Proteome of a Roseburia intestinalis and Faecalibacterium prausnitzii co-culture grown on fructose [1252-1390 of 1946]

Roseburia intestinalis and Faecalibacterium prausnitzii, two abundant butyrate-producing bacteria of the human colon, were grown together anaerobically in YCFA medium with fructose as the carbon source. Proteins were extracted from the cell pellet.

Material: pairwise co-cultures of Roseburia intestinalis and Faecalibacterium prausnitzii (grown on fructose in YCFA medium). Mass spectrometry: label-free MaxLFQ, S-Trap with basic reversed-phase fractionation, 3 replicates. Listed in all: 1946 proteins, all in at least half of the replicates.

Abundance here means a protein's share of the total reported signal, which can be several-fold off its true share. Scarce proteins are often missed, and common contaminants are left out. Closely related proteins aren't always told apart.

WP_006859077.1 ABC transporter ATP-binding protein from Roseburia intestinalis: 75 ppm
WP_006858809.1 Dabb family protein from Roseburia intestinalis: 75 ppm
WP_005936130.1 AAA family ATPase from Faecalibacterium prausnitzii: 75 ppm
WP_035393471.1 histidine phosphatase family protein from Faecalibacterium prausnitzii: 75 ppm
WP_005934386.1 tRNA (N6-isopentenyl adenosine(37)-C2)-methylthiotransferase MiaB from Faecalibacterium prausnitzii: 74 ppm
WP_015521583.1 FGGY-family carbohydrate kinase from Roseburia intestinalis: 74 ppm
WP_002575858.1 helix-turn-helix transcriptional regulator from Faecalibacterium prausnitzii: 74 ppm
WP_006857466.1 hypothetical protein from Roseburia intestinalis: 74 ppm
WP_005934201.1 DNA repair protein RecN from Faecalibacterium prausnitzii: 74 ppm
WP_005934925.1 fibronectin/fibrinogen-binding protein from Faecalibacterium prausnitzii: 74 ppm
WP_005930427.1 DUF5046 domain-containing protein from Faecalibacterium prausnitzii: 74 ppm
WP_099357290.1 YgiQ family radical SAM protein from Faecalibacterium prausnitzii: 73 ppm
WP_005930988.1 Trk system potassium transporter TrkA from Faecalibacterium prausnitzii: 73 ppm, seen in 2 of 3
WP_006858322.1 hypothetical protein from Roseburia intestinalis: 73 ppm
WP_005931769.1 ABC transporter permease from Faecalibacterium prausnitzii: 73 ppm
WP_006858975.1 hypothetical protein from Roseburia intestinalis: 73 ppm, seen in 2 of 3
WP_005933954.1 insulinase family protein from Faecalibacterium prausnitzii: 73 ppm
WP_006855637.1 hypothetical protein from Roseburia intestinalis: 73 ppm
WP_005932934.1 hypothetical protein from Faecalibacterium prausnitzii: 73 ppm
WP_005932700.1 23S rRNA (adenine(2503)-C(2))-methyltransferase RlmN from Faecalibacterium prausnitzii: 73 ppm
WP_005935040.1 carboxypeptidase M32 from Faecalibacterium prausnitzii: 73 ppm
WP_005936290.1 head protein from Faecalibacterium prausnitzii: 73 ppm
WP_006858737.1 argininosuccinate lyase from Roseburia intestinalis: 73 ppm
WP_005936217.1 hypothetical protein from Faecalibacterium prausnitzii: 73 ppm
WP_015560000.1 nitroreductase family protein from Roseburia intestinalis: 73 ppm
WP_118413000.1 peptide chain release factor 2 from Roseburia intestinalis: 73 ppm
WP_006858200.1 tetratricopeptide repeat protein from Roseburia intestinalis: 72 ppm
WP_015559741.1 bifunctional phosphopantothenoylcysteine decarboxylase/phosphopantothenate--cysteine ligase CoaBC from Roseburia intestinalis: 72 ppm
WP_044998769.1 Cys-tRNA(Pro) deacylase from Roseburia intestinalis: 72 ppm
WP_006857146.1 tyrosine--tRNA ligase from Roseburia intestinalis: 72 ppm
WP_005933144.1 ABC transporter ATP-binding protein from Faecalibacterium prausnitzii: 72 ppm
WP_005932854.1 GNAT family N-acetyltransferase from Faecalibacterium prausnitzii: 72 ppm
WP_015520749.1 cell division protein SepF from Roseburia intestinalis: 71 ppm
WP_005934478.1 RNA methyltransferase from Faecalibacterium prausnitzii: 71 ppm
WP_006856789.1 methyl-accepting chemotaxis protein from Roseburia intestinalis: 71 ppm
WP_005931105.1 glycosyl transferase from Faecalibacterium prausnitzii: 71 ppm, seen in 2 of 3
WP_006855862.1 cyclomaltodextrinase from Roseburia intestinalis: 71 ppm
WP_044999180.1 DUF4446 family protein from Roseburia intestinalis: 71 ppm, seen in 2 of 3
WP_099357219.1 FAD:protein FMN transferase from Faecalibacterium prausnitzii: 71 ppm
WP_005932211.1 rRNA pseudouridine synthase from Faecalibacterium prausnitzii: 71 ppm
WP_035395062.1 metal-dependent transcriptional regulator from Faecalibacterium prausnitzii: 71 ppm
WP_005936512.1 CPBP family intramembrane metalloprotease from Faecalibacterium prausnitzii: 71 ppm, seen in 2 of 3
WP_006856251.1 AIM24 family protein from Roseburia intestinalis: 71 ppm
WP_006857824.1 aminotransferase class I/II-fold pyridoxal phosphate-dependent enzyme from Roseburia intestinalis: 71 ppm
WP_006858986.1 alpha-amylase from Roseburia intestinalis: 70 ppm
WP_134523142.1 type I pullulanase from Roseburia intestinalis: 70 ppm
WP_006855967.1 cell division protein ZapA from Roseburia intestinalis: 70 ppm
WP_005935229.1 hypothetical protein from Faecalibacterium prausnitzii: 70 ppm
WP_044999450.1 DUF177 domain-containing protein from Roseburia intestinalis: 70 ppm
WP_005929550.1 toxin-antitoxin system antitoxin component from Faecalibacterium prausnitzii: 70 ppm
WP_005936540.1 bifunctional homocysteine S-methyltransferase/methylenetetrahydrofolate reductase from Faecalibacterium prausnitzii: 70 ppm
WP_005933102.1 1,4-alpha-glucan branching protein GlgB from Faecalibacterium prausnitzii: 70 ppm
WP_005929161.1 tRNA uridine-5-carboxymethylaminomethyl(34) synthesis GTPase MnmE from Faecalibacterium prausnitzii: 69 ppm, seen in 2 of 3
WP_005934947.1 glycosyl hydrolase family 88 from Faecalibacterium prausnitzii: 69 ppm
WP_099357298.1 DUF1934 domain-containing protein from Faecalibacterium prausnitzii: 69 ppm
WP_006856673.1 hypothetical protein from Roseburia intestinalis: 69 ppm
WP_118597041.1 flagellar biosynthesis protein from Roseburia intestinalis: 69 ppm, seen in 2 of 3
WP_005929166.1 tRNA uridine-5-carboxymethylaminomethyl(34) synthesis enzyme MnmG from Faecalibacterium prausnitzii: 69 ppm
WP_006857945.1 UDP-N-acetylmuramoyl-L-alanyl-D-glutamate--2,6-diaminopimelate ligase from Roseburia intestinalis: 69 ppm
WP_099357293.1 TPM domain-containing protein from Faecalibacterium prausnitzii: 69 ppm
WP_006857368.1 flagellar filament capping protein FliD from Roseburia intestinalis: 68 ppm
WP_006857869.1 Trk system potassium transporter TrkA from Roseburia intestinalis: 68 ppm
WP_005928732.1 cadmium-translocating P-type ATPase from Faecalibacterium prausnitzii: 68 ppm
WP_035393680.1 DNA polymerase I from Faecalibacterium prausnitzii: 68 ppm
WP_015560062.1 DUF1015 domain-containing protein from Roseburia intestinalis: 67 ppm
WP_099357234.1 tRNA (N(6)-L-threonylcarbamoyladenosine(37)-C(2))-methylthiotransferase MtaB from Faecalibacterium prausnitzii: 67 ppm
WP_006857665.1 thiazole synthase from Roseburia intestinalis: 67 ppm, seen in 2 of 3
WP_006858545.1 DUF624 domain-containing protein from Roseburia intestinalis: 67 ppm
WP_006857017.1 polyamine aminopropyltransferase from Roseburia intestinalis: 67 ppm
WP_005935600.1 4-(cytidine 5'-diphospho)-2-C-methyl-D-erythritol kinase from Faecalibacterium prausnitzii: 67 ppm
WP_044998439.1 hypothetical protein from Roseburia intestinalis: 66 ppm
WP_035393308.1 tRNA threonylcarbamoyladenosine dehydratase from Faecalibacterium prausnitzii: 66 ppm
WP_005931509.1 tRNA (adenosine(37)-N6)-threonylcarbamoyltransferase complex dimerization subunit type 1 TsaB from Faecalibacterium prausnitzii: 65 ppm
WP_006857989.1 hypothetical protein from Roseburia intestinalis: 65 ppm
WP_006855958.1 glutamate 5-kinase from Roseburia intestinalis: 65 ppm
WP_044998503.1 aminopeptidase from Roseburia intestinalis: 65 ppm
WP_005929794.1 helix-turn-helix transcriptional regulator from Faecalibacterium prausnitzii: 65 ppm
WP_006858830.1 ABC transporter ATP-binding protein from Roseburia intestinalis: 65 ppm
WP_005933011.1 Rpn family recombination-promoting nuclease/putative transposase from Faecalibacterium prausnitzii: 65 ppm
WP_005935679.1 glycogen/starch/alpha-glucan family phosphorylase from Faecalibacterium prausnitzii: 64 ppm
WP_099357299.1 excinuclease ABC subunit UvrA from Faecalibacterium prausnitzii: 64 ppm
WP_035394880.1 P1 family peptidase from Faecalibacterium prausnitzii: 64 ppm
WP_044999409.1 3-dehydroquinate synthase from Roseburia intestinalis: 64 ppm
WP_005929737.1 hypothetical protein from Faecalibacterium prausnitzii: 63 ppm
WP_006856953.1 ABC-F family ATP-binding cassette domain-containing protein from Roseburia intestinalis: 63 ppm
WP_005929282.1 serine O-acetyltransferase from Faecalibacterium prausnitzii: 63 ppm
WP_035394927.1 ATP-binding domain-containing protein from Faecalibacterium prausnitzii: 63 ppm
WP_005933106.1 transcription repressor NadR from Faecalibacterium prausnitzii: 63 ppm
WP_005930997.1 ABC transporter permease from Faecalibacterium prausnitzii: 63 ppm
WP_006857228.1 class I SAM-dependent rRNA methyltransferase from Roseburia intestinalis: 63 ppm
WP_005932296.1 acyl carrier protein from Faecalibacterium prausnitzii: 63 ppm, seen in 2 of 3
WP_005931087.1 NAD-dependent epimerase/dehydratase family protein from Faecalibacterium prausnitzii: 63 ppm
WP_035394116.1 tRNA (cytidine(34)-2'-O)-methyltransferase from Faecalibacterium prausnitzii: 62 ppm
WP_005930001.1 hypothetical protein from Faecalibacterium prausnitzii: 62 ppm, seen in 2 of 3
WP_006855664.1 V-type ATP synthase subunit A from Roseburia intestinalis: 62 ppm
WP_006856828.1 TrpB-like pyridoxal phosphate-dependent enzyme from Roseburia intestinalis: 62 ppm
WP_005933147.1 asparagine synthase B from Faecalibacterium prausnitzii: 62 ppm
WP_005930633.1 SAM-dependent DNA methyltransferase from Faecalibacterium prausnitzii: 62 ppm
WP_134523399.1 M42 family metallopeptidase from Roseburia intestinalis: 62 ppm
WP_005932346.1 septum formation inhibitor Maf from Faecalibacterium prausnitzii: 62 ppm
WP_005934680.1 hypothetical protein from Faecalibacterium prausnitzii: 61 ppm
WP_006857453.1 DUF4163 domain-containing protein from Roseburia intestinalis: 61 ppm
WP_005929245.1 hypothetical protein from Faecalibacterium prausnitzii: 61 ppm
WP_006859255.1 Stp1/IreP family PP2C-type Ser/Thr phosphatase from Roseburia intestinalis: 61 ppm
WP_015561551.1 DEAD/DEAH box helicase from Roseburia intestinalis: 61 ppm
WP_044998499.1 glycosidase from Roseburia intestinalis: 61 ppm
WP_006855590.1 ATP-dependent chaperone ClpB from Roseburia intestinalis: 61 ppm
WP_015521580.1 amidophosphoribosyltransferase from Roseburia intestinalis: 61 ppm
WP_035393594.1 transcriptional regulator from Faecalibacterium prausnitzii: 61 ppm
WP_005934810.1 DNA-3-methyladenine glycosylase I from Faecalibacterium prausnitzii: 61 ppm, seen in 2 of 3
WP_005931030.1 NAD(+) synthase from Faecalibacterium prausnitzii: 61 ppm
WP_134523425.1 peptidyl-prolyl cis-trans isomerase from Roseburia intestinalis: 61 ppm
WP_006859003.1 HD domain-containing protein from Roseburia intestinalis: 60 ppm, seen in 2 of 3
WP_134523043.1 glycosyltransferase from Roseburia intestinalis: 60 ppm, seen in 2 of 3
WP_005933392.1 carbohydrate kinase family protein from Faecalibacterium prausnitzii: 60 ppm, seen in 2 of 3
WP_099357309.1 ABC transporter ATP-binding protein from Faecalibacterium prausnitzii: 60 ppm
WP_006857495.1 flagellar protein export ATPase FliI from Roseburia intestinalis: 60 ppm
WP_006858021.1 hypothetical protein from Roseburia intestinalis: 60 ppm, seen in 2 of 3
WP_005931155.1 hypothetical protein from Faecalibacterium prausnitzii: 60 ppm
WP_005928399.1 aldo/keto reductase from Faecalibacterium prausnitzii: 60 ppm
WP_005935539.1 methylenetetrahydrofolate--tRNA-(uracil(54)-C(5))-methyltransferase (FADH(2)-oxidizing) TrmFO from Faecalibacterium prausnitzii: 60 ppm, seen in 2 of 3
WP_006857021.1 N-carbamoylputrescine amidase from Roseburia intestinalis: 60 ppm
WP_006855174.1 phosphohydrolase from Roseburia intestinalis: 60 ppm
WP_006856947.1 septum formation inhibitor Maf from Roseburia intestinalis: 59 ppm
WP_035394343.1 23S rRNA (uracil(1939)-C(5))-methyltransferase RlmD from Faecalibacterium prausnitzii: 59 ppm, seen in 2 of 3
WP_006857587.1 flagellar brake protein from Roseburia intestinalis: 59 ppm
WP_006857927.1 50S ribosomal protein L11 methyltransferase from Roseburia intestinalis: 59 ppm
WP_005932819.1 spermidine/putrescine ABC transporter substrate-binding protein from Faecalibacterium prausnitzii: 59 ppm
WP_005931907.1 molybdopterin-guanine dinucleotide biosynthesis protein B from Faecalibacterium prausnitzii: 59 ppm
WP_006855856.1 aminotransferase class I/II-fold pyridoxal phosphate-dependent enzyme from Roseburia intestinalis: 59 ppm
WP_005934522.1 hypothetical protein from Faecalibacterium prausnitzii: 59 ppm
WP_005932871.1 endopeptidase La from Faecalibacterium prausnitzii: 59 ppm
WP_035394248.1 LCP family protein from Faecalibacterium prausnitzii: 59 ppm
WP_006858032.1 4Fe-4S binding protein from Roseburia intestinalis: 59 ppm
WP_005933052.1 TlpA family protein disulfide reductase from Faecalibacterium prausnitzii: 59 ppm
WP_006857407.1 tRNA threonylcarbamoyladenosine dehydratase from Roseburia intestinalis: 58 ppm
WP_006856800.1 glycosidase from Roseburia intestinalis: 58 ppm, seen in 2 of 3
WP_134523296.1 leucine-rich repeat protein from Roseburia intestinalis: 58 ppm
WP_006857641.1 ABC transporter ATP-binding protein from Roseburia intestinalis: 58 ppm